Title: Homo sapiens SKA complex subunit 1 (SKA1)

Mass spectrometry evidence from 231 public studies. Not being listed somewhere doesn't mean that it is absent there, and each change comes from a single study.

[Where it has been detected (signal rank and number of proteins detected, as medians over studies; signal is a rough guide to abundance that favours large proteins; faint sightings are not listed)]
blastocyst; no. 1300 of 5800 (1 study)
LM2 cells; no. 1500 of 7400 (1 study)
K029A cells; no. 2300 of 6600 (1 study)
2-cell embryo; no. 2300 of 6100 (1 study)
HaCaT cells (Homo sapiens with Human alphaherpesvirus 1); no. 2300 of 5800 (1 study)
germinal vesicle oocytes; no. 2500 of 6000 (1 study)
lymphoma cell lines; no. 3000 of 9100 (1 study)
LS1034 cells; no. 2900 of 7900 (1 study)
Flp-In T-REx 293 cells; no. 3000 of 8300 (1 study)
neutrophils; no. 1700 of 2500 (1 study)
OCI cells; no. 1900 of 2900 (1 study)
K562 cells; no. 3100 of 6900 (15 studies, middle half 2700 to 3700)
RC-K8 cells; no. 3300 of 7800 (1 study)
HUVEC-CS cells; no. 2900 of 5900 (1 study)
DAOY cells; no. 3200 of 7000 (1 study)
urothelial cells; no. 3300 of 7500 (1 study)
urothelial cells (Homo sapiens with BK polyomavirus); no. 3400 of 7500 (1 study)
OCI-Ly1 cells; no. 3500 of 7900 (1 study)
HAP1 cells; no. 3400 of 7100 (9 studies, middle half 3000 to 4000)
HEL92.1.7 cells; no. 3100 of 5800 (1 study)
T-ALL cells; no. 3500 of 7500 (1 study)
Jurkat cells; no. 3300 of 6500 (10 studies, middle half 2300 to 4300)
SUM159PT cells; no. 3500 of 7200 (1 study)
embryonic stem cells; no. 3500 of 7200 (5 studies, 1700 to 4700)
BLM cells; no. 3600 of 7700 (1 study)
Huh7 cells (Homo sapiens with Severe acute respiratory syndrome coronavirus 2); no. 2700 of 4200 (1 study)
H9 embryonic stem cells; no. 2900 of 4600 (1 study)
MEG-01 cells; no. 3700 of 7400 (1 study)
NALM-6 cells; no. 3800 of 8100 (1 study)
1BR3-hTERT cells; no. 3700 of 7400 (1 study)
NCI-H929 cells; no. 4000 of 8500 (1 study)
HT-1080 cells; no. 4200 of 8900 (1 study)
U2OS cells; no. 3900 of 7800 (6 studies, 2100 to 4800)
induced pluripotent stem cells; no. 4000 of 7800 (8 studies, middle half 3600 to 4200)
T24 cells; no. 4000 of 7700 (2 studies, 2200 to 5800)
A431 cells; no. 4100 of 7900 (1 study)
SEM cells; no. 4100 of 8100 (1 study)
renal proximal tubular epithelial cells (Homo sapiens with BK polyomavirus); no. 4000 of 7500 (1 study)
THP-1 cells; no. 3600 of 6200 (2 studies, 2900 to 4400)
22Rv1 cells; no. 4000 of 7300 (1 study)
JJN-3 cells; no. 4300 of 8400 (1 study)
Caco-2 cells; no. 3500 of 5800 (2 studies, 2700 to 4400)
HCT116 cells; no. 4200 of 8100 (8 studies, middle half 4000 to 4600)
U937 cells; no. 3700 of 6400 (3 studies, 2200 to 4000)
NT2-D1 cells; no. 3300 of 4800 (1 study)
MDA-MB-231 cells; no. 4600 of 9300 (4 studies, 3300 to 5800)
HaCaT cells; no. 4400 of 8400 (3 studies, 2300 to 5200)
TEX cells; no. 4000 of 6800 (1 study)
TIG-3 cells; no. 3900 of 6700 (1 study)
HEL cells; no. 3600 of 5500 (1 study)
SaOS-2 cells; no. 4100 of 7000 (1 study)
renal proximal tubular epithelial cells; no. 4300 of 7500 (1 study)
cultured breast cell line; no. 4100 of 6900 (1 study)
GP2d cells; no. 3900 of 6200 (1 study)
GAMG cells; no. 4200 of 7400 (1 study)
LX-2 cells; no. 4200 of 7300 (2 studies, 3700 to 4800)
KG-1 cells; no. 3900 of 6000 (1 study)
RS4;11 cells; no. 3800 of 5800 (1 study)
HL-60 cells; no. 3800 of 5700 (3 studies, 3700 to 4000)
embryoid bodies; no. 4300 of 7200 (1 study)
U1 cells (Homo sapiens with Human immunodeficiency virus 1); no. 4100 of 6400 (1 study)
MM.1S cells; no. 4200 of 7000 (3 studies, 3200 to 4600)
fibroblasts; no. 4400 of 7300 (1 study)
RKO cells; no. 4100 of 6500 (4 studies, 3500 to 4600)
AML cells; no. 3900 of 5700 (1 study)
MIA PaCa-2 cells; no. 4200 of 6500 (2 studies, 4100 to 4200)
fibroblasts (Homo sapiens with Murine respirovirus); no. 4400 of 7300 (1 study)
RPMI-8226 cells; no. 4000 of 6200 (2 studies, 3000 to 5100)
HT-29 cells; no. 4400 of 7100 (2 studies, 4200 to 4600)
NCI-H1975 cells; no. 4600 of 7900 (1 study)
Caco-2 cells (Homo sapiens with Severe acute respiratory syndrome coronavirus 2); no. 4500 of 7400 (1 study)
HEK293T cells; no. 4400 of 7200 (14 studies, middle half 3600 to 4700)
MCF7 cells; no. 4400 of 7200 (2 studies, 3700 to 5100)
Huh7 cells; no. 4600 of 7800 (4 studies, 4300 to 5700)
SKOV3-IP1 cells; no. 4100 of 6300 (1 study)
SW480 cells; no. 4600 of 7700 (4 studies, 3400 to 5700)
T-REx-293 cells; no. 5000 of 8900 (1 study)
Ramos cells; no. 4300 of 6600 (1 study)
SK-MEL-147 cells; no. 4700 of 8000 (1 study)
UT-7 cells; no. 4100 of 5900 (1 study)
A549 cells; no. 4800 of 8100 (6 studies, 3100 to 6400)
PC-3 cells; no. 4700 of 7700 (2 studies, 4400 to 5000)
colon cancer cells; no. 4200 of 6100 (1 study)
HEK293 cells; no. 4700 of 7700 (13 studies, middle half 4200 to 4900)
NCI-H2030 cells; no. 4800 of 7900 (1 study)
HEK293 Flp-In cells; no. 5000 of 8400 (1 study)
NB4 cells; no. 4200 of 6000 (1 study)
AC16 cells; no. 4400 of 6500 (2 studies, 4100 to 4600)
SH-SY5Y cells; no. 5300 of 9400 (3 studies, 4800 to 6300)
PANC-1 cells; no. 4800 of 7800 (1 study)
Ewing sarcoma cells; no. 4700 of 7300 (1 study)
neural progenitor cells; no. 4700 of 7500 (2 studies, 4600 to 4900)
MelJuSo cells; no. 4500 of 6700 (1 study)
DLD-1 cells; no. 5300 of 9300 (2 studies, 5300 to 5400)
Flp-In 293 cells; no. 4900 of 7700 (1 study)
LPS141 cells; no. 5000 of 8200 (1 study)
iPSC-derived cardiomyocytes; no. 5200 of 8600 (2 studies, 3800 to 6500)
A375 cells; no. 5100 of 8500 (2 studies, 4900 to 5300)
iPSC-derived midbrain progenitor cells; no. 4600 of 6700 (1 study)
HFFF-TERT fibroblasts (Homo sapiens with Vaccinia virus); no. 4700 of 6900 (2 studies, 4100 to 5400)
HepG2 cells; no. 4900 of 7300 (1 study)
Calu-3 cells (Homo sapiens with Severe acute respiratory syndrome coronavirus 2); no. 5100 of 7400 (1 study)
NCI-H660 cells; no. 5700 of 9500 (1 study)
prostate cancer cells; no. 5800 of 9600 (1 study)
Calu-3 cells; no. 5100 of 7400 (1 study)
HMy2.C1R cells; no. 5300 of 7700 (1 study)
PSN1 cells; no. 5700 of 8900 (1 study)
LNCaP cells; no. 5700 of 8800 (1 study)
LP-1 cells; no. 5600 of 8100 (1 study)
trophectoderm-like cells; no. 5700 of 8600 (1 study)
1321N1 cells; no. 6600 of 11000 (1 study)
foreskin fibroblasts; no. 6000 of 9000 (1 study)
SNU-C5 cells (Homo sapiens with Escherichia coli); no. 6300 of 9100 (1 study)
SK-MEL-28 cells; no. 7000 of 11000 (1 study)
LS180 cells; no. 7500 of 11000 (1 study)

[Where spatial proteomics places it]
nucleus; U2OS cells, Flp-In 293 cells, CFBE41o- cells

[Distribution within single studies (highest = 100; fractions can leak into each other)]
haematopoietic and lymphoid cancer cell lines 100, bone cancer cell lines 87, endometrium cancer cell lines 75, urinary tract cancer cells 70, down to biliary tract cancer cell lines 28
HCC1187 cells 100, BT-549 cells 86, HCC1954 cells 83, MCF7 cells 54, down to SK-BR-3 cells 38
SUM149PT cells 100, HCC1143 cells 83, BT-20 cells 81, CAL-51 cells 74, down to HCC1419 cells 33
BT-549 cells 100, MDA-MB-231 cells 85, MDA-MB-468 cells 79, HCC1599 cells 73, down to SUM185PE cells 28
induced pluripotent stem cells 100, HT-29 cells 40, RKO cells 38
induced pluripotent stem cells 100, HUVEC 3
RPE1 cells 100, HCT116 cells 79, U2OS cells 63, HEK293T cells 55
BLM cells 100, K562 cells 98, A431 cells 83, NCI-H1975 cells 60, down to MCF7 cells 20
K562 cells 100, Jurkat cells 46, U2OS cells 40, MCF7 cells 26, down to GAMG cells 10
K562 cells 100, MOLM-16 cells 30, NOMO-1 cells 20

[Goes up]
primary B cells isolated from human peripheral blood and cultured; EBV infection (4 days) vs uninfected: 24x (n=3)
primary B cells isolated from human peripheral blood and cultured; EBV infection (7 days) vs uninfected: 21x (n=3)
primary B cells isolated from human peripheral blood and cultured; EBV infection (14 days) vs uninfected: 18x (n=3)
primary B cells isolated from human peripheral blood and cultured; EBV infection (28 days) vs uninfected: 15x (n=3)
human HCT116 colorectal cancer cells; BRG1 knockout after 8 months vs early time point: 1.8x (n=2)
human HEK293 cells; MFN2-FLAG re-expression vs MFN2 knockout: 1.6x (n=5)
human HEK293T cells; MG132 vs DMSO in complete medium: 2x (n=4)
human induced pluripotent stem cells 201B7 vs human dermal fibroblasts HDF1388 in culture; iPSC 201B7 vs parental dermal fibroblasts: quantified only in iPSC (n=3)
small extracellular vesicles from the supernatant of human iPSC-derived astrocytes; JC polyomavirus infection (day 21) vs mock infection: quantified only in JCPyV D21 (n=4)
human K029A melanoma cells; pitavastatin plus GGPP vs pitavastatin alone, in BRAF-inhibitor resistant cells: 1.8x (n=3)
early-stage non-small cell lung cancer tumours; squamous cell carcinoma vs adenocarcinoma: 1.8x (n=32)
early-stage non-small cell lung cancer tumours; large cell carcinoma vs adenocarcinoma: 1.7x (n=22)
early-stage non-small cell lung cancer tumours; large cell neuroendocrine carcinoma vs adenocarcinoma: 2.8x (n=10)
human OPM2 multiple myeloma cells; 3 nM carfilzomib (16 h) vs DMSO: 1.5x (n=3)
human U251 glioblastoma cells under continuous temozolomide treatment; temozolomide for 6 days vs untreated: 2x (n=5)
human U251 glioblastoma cells under continuous temozolomide treatment; temozolomide for 10 days vs untreated: 1.8x (n=5)
human U251 glioblastoma cells under continuous temozolomide treatment; temozolomide for 21 days vs untreated: 1.5x (n=5)

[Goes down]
human 1BR3-hTERT immortalized fibroblasts; 6 Gy irradiation (48 h) vs untreated, in PBRM1 knockout cells: 3.4x (n=2)
human A375 melanoma cells; vemurafenib (24 h) vs untreated: 2.5x (n=3)
human A431 epidermoid carcinoma cells; gefitinib (24 h) vs untreated, both with control siRNA: 1.3x (n=3)
human A431 epidermoid carcinoma cells; gefitinib (48 h) vs untreated, both with control siRNA: 1.9x (n=3)
human A431 epidermoid carcinoma cells; gefitinib (48 h) vs untreated, both with BCL6 siRNA: 1.4x (n=3)
human A549 cells; PR8 wild-type influenza A virus infection vs mock: quantified only in mock (n=6)
human A549 lung epithelial cells; A. baumannii outer membrane vesicles (100 μg/ml, 3 h) vs PBS: 1.3x (n=5)
human A549-ACE2 cells; DZNep vs vehicle, SARS-CoV infected: quantified only in SARS-CoV vehicle (n=4)
human A549-ACE2 cells; SARS-CoV-2 infection (24 h) vs uninfected: 1.3x (n=2)
human BT474 breast cancer cells; 20 µM E2 vs untreated: 3.8x (n=4)
10-week cortical organoids differentiated from human induced pluripotent stem cells vs human induced pluripotent stem cells (UCLiOO017-A-1 line); cortical organoids (IDMA medium) vs undifferentiated iPSCs: quantified only in iPSC (n=3)
human neural stem cells differentiated in culture for 14 days vs human neural stem cells in culture; 14 days of differentiation (PBS) vs undifferentiated: 2.5x (n=3)
human DLD-1 colorectal cancer cells; WEHI-092 (10 µM, 6 h) vs DMSO: 1.6x (n=5)
human DLD-1 colorectal adenocarcinoma cells; WEHI-092 (6 h) vs DMSO: 1.6x (n=5)
embryoid bodies differentiated from human H9 embryonic stem cells vs human H9 embryonic stem cells; embryoid body differentiation vs undifferentiated stem cells: 1.3x (n=3)
embryoid bodies differentiated from human HS980 embryonic stem cells vs human HS980 embryonic stem cells; embryoid body differentiation vs undifferentiated stem cells: 1.5x (n=3)
FACS-sorted erythroid cells from in vitro differentiation of human CD34+ hematopoietic stem and progenitor cells; orthochromatic stage vs polychromatophilic stage: 3.1x (n=4)
human HCC827 lung adenocarcinoma cells; gefitinib-resistant HCC827/GR vs parental HCC827: quantified only in HCC827 parental (n=3)
human HCCLM3 hepatocellular carcinoma cells; TGFB1 (10 ng/mL, 48 h) vs untreated: quantified only in untreated (n=3)
human HCT116 cells; indisulam (24 h) vs DMSO: 1.8x (n=6)
human HEK293 cells; BI03058451 (1 µM, 24 h) vs DMSO: 1.5x (n=3)
human HEK293 cells; cycloheximide (100 µg/ml, 24 h) vs DMSO: 1.5x (n=3)
human HEK293 cells; CC-885 (1 µM, 24 h) vs DMSO: 1.5x (n=3)
human HEK293 cells; MFN2 knockout vs wild type: 1.5x (n=5)
human HEK293T cells; chronic heat stress 39 °C for 4 days vs 37 °C, wild type: 2x (n=3)
human HEK293T cells; chronic heat stress 39 °C for 1 day vs 37 °C, Hsp90α knockout: 1.8x (n=3)
human HEK293T cells; chronic heat stress 39 °C for 4 days vs 37 °C, Hsp90α knockout: 1.8x (n=3)
human HEK293T cells; chronic heat stress 39 °C for 1 day vs 37 °C, Hsp90β knockout: 2.1x (n=3)
human HEK293T cells; chronic heat stress 39 °C for 4 days vs 37 °C, Hsp90β knockout: 1.7x (n=3)
FBXO31-knockout human HEK293T cells carrying Shield-1-inducible DD-FLAG-FBXO31; FBXO31 D334N vs wild-type FBXO31, both induced with Shield-1 for 12 h: 1.4x (n=3)
human HEK293T cells; cysteine-free medium vs complete medium (24 h): 1.6x (n=4)
human HEK293T cells; MARCHF6 knockout vs non-targeting control: 1.4x (n=3)
human HMC3 microglial cells; Torin2 (24 h) vs DMSO: 1.9x (n=3)
human HT29 colorectal cancer cells; PHD2 and GSTP1 double knockout vs control: 2.6x (n=3)
human Huh7 cells; 10 µM DUBTAC A1 (48 h) vs DMSO: 2x (n=3)
NP-40-insoluble fraction of human IMR90 lung fibroblasts; replicative senescent vs proliferative: 1.6x (n=4)
NP-40-insoluble fraction of human IMR90 lung fibroblasts; replicative senescent vs proliferative, both ATP-supplemented: 2.5x (n=4)
NP-40-soluble fraction of human IMR90 lung fibroblasts; replicative senescent vs proliferative: quantified only in Proliferative (n=4)
total lysate of human IMR90 lung fibroblasts; replicative senescent vs proliferative: quantified only in Proliferative (n=4)
proliferative early-passage human IMR90 lung fibroblasts; Inflachromene (5 days) vs untreated: quantified only in untreated (n=3)
proliferative early-passage human IMR90 lung fibroblasts; hydrogen peroxide (2 h, lysed 24 h later) vs untreated: 2.4x (n=3)
human IMR90 lung fibroblasts; replicative senescent vs proliferative cells: 1.6x (n=4)
human IMR90 lung fibroblasts; replicative senescence vs proliferative cells: 2.3x (n=4)
human IMR90 lung fibroblasts; replicative senescence vs proliferative: 1.6x (n=4)
human IMR90 lung fibroblasts; replicative senescence vs proliferative, both treated with 8 uM Bortezomib for 4 h: 1.5x (n=4)
H9 human embryonic stem cells differentiating into induced neurons by NGN2 induction; day 4 vs day 0 of neuronal differentiation: 2.1x (n=2)
H9 human embryonic stem cells differentiating into induced neurons by NGN2 induction; day 6 vs day 0 of neuronal differentiation: 2.1x (n=2)
H9 human embryonic stem cells differentiating into induced neurons by NGN2 induction; day 8 vs day 0 of neuronal differentiation: 3.2x (n=2)
H9 human embryonic stem cells differentiating into induced neurons by NGN2 induction; day 10 vs day 0 of neuronal differentiation: 3.1x (n=2)
H9 human embryonic stem cells differentiating into induced neurons by NGN2 induction; day 12 vs day 0 of neuronal differentiation: 3.6x (n=2)
human iPSC-derived cells carrying doxycycline-inducible NGN2, cultured feeder-free; day 7 of neuronal induction vs undifferentiated iPSCs: quantified only in iPSC (n=3)
human iPSC-derived cells carrying doxycycline-inducible NGN2, cultured feeder-free; day 14 of neuronal induction vs undifferentiated iPSCs: 8.3x (n=3)
human iPSC-derived cardiomyocytes; day 60 vs day 5 of maturation, wild type: quantified only in WT day 5 (n=3)
human iPSC-derived cardiomyocytes; day 60 vs day 5 of maturation, cTnC D65A mutant: 7.7x (n=3)
human induced pluripotent stem cells differentiated into keratinocytes in culture; day 17 of differentiation vs day 0: 7x (n=5)
human KOLF2.1J iPSCs differentiated into neurons in culture; day 3 of neuronal differentiation vs undifferentiated iPSCs: 2.6x (n=5)
human KOLF2.1J iPSCs differentiated into neurons in culture; day 10 of neuronal differentiation vs undifferentiated iPSCs: quantified only in day 0 (n=5)
human KOLF2.1J iPSCs differentiated into neurons in culture; day 21 of neuronal differentiation vs undifferentiated iPSCs: quantified only in day 0 (n=5)
human NGN3-inducible iPSC-derived neurons (NGN3m line) differentiated in culture; day 3 vs day 0 of doxycycline-induced NGN3 differentiation: 2.1x (n=3)
human NGN3-inducible iPSC-derived neurons (NGN3m line) differentiated in culture; day 5 vs day 0 of doxycycline-induced NGN3 differentiation: 8.1x (n=3)
human NGN3-inducible iPSC-derived neurons (NGN3m line) differentiated in culture; day 5 vs day 3 of doxycycline-induced NGN3 differentiation: 3.8x (n=3)
human Ff-I01 iPSCs differentiated into hepatocyte-like cells in 2D culture; day 4 of differentiation vs day 0 iPSCs: 2.5x (n=2)
human Ff-I01 iPSCs differentiated into hepatocyte-like cells in 2D culture; day 7 of differentiation vs day 0 iPSCs: 3.1x (n=3)
human Ff-I01 iPSCs differentiated into hepatocyte-like cells in 2D culture; day 9 of differentiation vs day 0 iPSCs: 3.3x (n=3)
human Ff-I01 iPSCs differentiated into hepatocyte-like cells in 2D culture; day 11 of differentiation vs day 0 iPSCs: 6.9x (n=3); this study has 3 more such comparisons
human K029A melanoma cells; pitavastatin (24 h) vs DMSO, in BRAF-inhibitor resistant cells: 1.9x (n=3)
chronically BRAF-inhibitor adapted human K029A melanoma cells; pitavastatin (24 h) vs DMSO, in LacZ-expressing cells: 1.6x (n=3)
lysosomes isolated by Lyso-IP from human K562 CRISPRi cells (total lysosomal extract); ATP6V1E1 knockdown vs non-targeting control: 1.4x (n=3)
immortalized human KM155C25 skeletal muscle satellite cells; differentiation day 1 (24 h) vs proliferating myoblasts (day -1): 2x (n=3)
immortalized human KM155C25 skeletal muscle satellite cells; differentiation day 2 (48 h) vs proliferating myoblasts (day -1): 2.6x (n=3)
immortalized human KM155C25 skeletal muscle satellite cells; differentiation day 3 (72 h) vs proliferating myoblasts (day -1): 2.6x (n=3)
immortalized human KM155C25 skeletal muscle satellite cells; differentiation day 4 (96 h) vs proliferating myoblasts (day -1): 3x (n=3)
human LM3 hepatocellular carcinoma cells; MALAT1 knockdown vs negative control: quantified only in control (n=3)
human LNCaP cells; compound T (48 h) vs DMSO: 1.8x (n=3)
human MCF7 breast cancer cells; tamoxifen-resistant (TAMR) vs parental, both serum-starved and unstimulated: 1.8x (n=3)
human MDA-MB-231 breast cancer cells; CD44 siRNA knockdown vs control: 1.5x (n=3)
human MDA-MB-231 breast cancer cells; palbociclib (7 days) vs DMSO, in serum-containing medium: 3.3x (n=2)
human MDA-MB-231 breast cancer cells; palbociclib (7 days) vs DMSO, serum-free medium for the last 24 h: 2.4x (n=3)
human MDA-MB-231 breast cancer cells; WEHI-092 (10 µM, 24 h) vs DMSO: 1.8x (n=5)
human MDA-MB-231 breast cancer cells; WEHI-092 (24 h) vs DMSO: 1.8x (n=5)
Mel-167 circulating melanoma tumor cell line with doxycycline-inducible CTTN shRNA; doxycycline-induced CTTN knockdown vs uninduced: 3.1x (n=3)
human MM.1S multiple myeloma cells; palbociclib (24 h) vs DMSO: 2.1x (n=2)
human MM.1S multiple myeloma cells; YKL-06-102 (24 h) vs DMSO: 1.9x (n=2)
human MM.1S multiple myeloma cells; E14 (1 µM, 18 h) vs DMSO: 2.8x (n=4)
human MOLM-14 acute myeloid leukemia cells; 100 nM crenolanib vs DMSO control: 1.5x (n=3)
human NCI-H1944 lung adenocarcinoma cells; IFN-γ (48 h) vs no IFN-γ, both with PTP4A1 siRNA: 1.6x (n=3)
human OMM2.5 uveal melanoma cells expressing Cas9 with a doxycycline-inducible CDS2 sgRNA; doxycycline-induced CDS2 knockout vs DMSO vehicle: 2.3x (n=3)
human PANC-1 pancreatic cancer cells; RMC-7977 (24 h) vs DMSO: 2.2x (n=3)
human PANC-1 pancreatic cancer cells; RMC-7977 (168 h) vs DMSO: 2.6x (n=3)
human pancreatic ductal adenocarcinoma cells; sotorasib (3 days) vs DMSO: 1.9x (n=3)
human PaTu-8902 pancreatic cancer cells; 500 nM brequinar (7 days) vs DMSO: 1.7x (n=3)
human PaTu-8902 pancreatic cancer cells; 5 uM brequinar (7 days) vs DMSO: 1.7x (n=3)
human PaTu-8988T pancreatic cancer cells; 5 uM brequinar (24 h) vs DMSO: 1.4x (n=3)
human PC3 cells; compound T (48 h) vs DMSO: 3.3x (n=3)
human RKO colon carcinoma cells; vemurafenib-resistant vs vemurafenib-sensitive parental cells: 1.8x (n=7)
human SW1222 colorectal cancer cells; hypoxia vs normoxia, both at pH 6.4: 1.8x (n=3)
human SW1222 colorectal cancer cells; acidic pH 6.4 vs pH 7.4, both in hypoxia: 1.8x (n=3)
human SW620 colorectal adenocarcinoma cells vs human SW480 colorectal adenocarcinoma cells; SW620 vs SW480 cells: 1.7x (n=3)
human SW620 colorectal adenocarcinoma cells; Pladienolide B (1.5 nM, 48 h) vs untreated: 1.7x (n=3)
human THP-1 cells; Semliki Forest virus infection vs mock: 2.1x (n=4)
human U2OS osteosarcoma cells; Nutlin-3a (24 h) vs DMSO, in RFX7 knock-out cells: 1.8x (n=10)
chromatin fraction of human U2OS cells; H2O2 (60 min) vs untreated: 4.5x (n=4)
human U2OS cells; Bardoxolone vs DMSO: 1.7x (n=4)
human WERI-RB1 retinoblastoma cells; etoposide-resistant WERI-ETOR vs parental WERI-RB1: 1.8x (n=5)

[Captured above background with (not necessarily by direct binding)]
co-immunoprecipitates from transfected human cells; IL-23alpha co-IP vs empty vector, both UV-irradiated: 2.5x (n=3)
streptavidin pull-downs of biotinylated proteins from human HEK293 DPP9 knockout Flp-In T-REx cells; HA-miniTurboID-DPP9 S730A pull-down vs cells without bait, both with thapsigargin: quantified only in mTB-DPP9 S730A bait (n=2)
anti-FLAG pull-downs from human HEK293T cells; FLAG-SCRIB pull-down vs control pull-down: 16x (n=9)
streptavidin pull-downs from human HEK293T (Flp-In T-REx 293) cells with tetracycline-induced expression of the biotin ligase BirA*, grown with biotin; PSMC2-BirA* pull-down vs BirA* alone: 5.1x (n=4)
streptavidin pull-downs of APEX2-biotinylated proteins from human HEK293T cells; late endosome/lysosome APEX2 (LAMTOR1) vs cytosolic APEX2 (NES): 6.3x (n=3)
anti-FLAG pull-downs from human HEK293T cells; NUDT5-FLAG pull-down vs GFP-3xFLAG alone: 38x (n=2)
anti-FLAG pull-downs from human HEK293T cells; NUDT5-3xFlag pull-down vs untagged control pull-down: 180x (n=3, technical repeats)
anti-FLAG pull-downs from human HEK293T cells; NUDT5 Y74F-3xFlag pull-down vs untagged control pull-down: 120x (n=3, technical repeats)
RNA-binding protein pull-downs from human Jurkat T cells co-incubated with EVs from RBE cells; EV RNA-tagged pull-down vs control, 3 h co-incubation: quantified only in EV RNA 3 h (n=3)
RNA-binding protein pull-downs from human Jurkat T cells co-incubated with EVs from RBE cells; EV RNA-tagged pull-down vs control, 5 h co-incubation: quantified only in EV RNA 5 h (n=3)

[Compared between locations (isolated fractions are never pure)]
Homo sapiens; foreskin fibroblasts vs H9 embryonic stem cells: 1.7x lower (n=3)
Homo sapiens; foreskin fibroblasts vs HS980 embryonic stem cells: 1.7x lower (n=3)
Homo sapiens; immortalized HCMEC/D3 cells vs primary HBMVEC: 2.8x higher (n=3)
Homo sapiens; HT-29 cells vs iPSCs: 2.4x lower (n=3)
Homo sapiens; HUVECs vs iPSCs: 33x lower (n=3)
Homo sapiens; RKO cells vs iPSCs: 2.6x lower (n=3)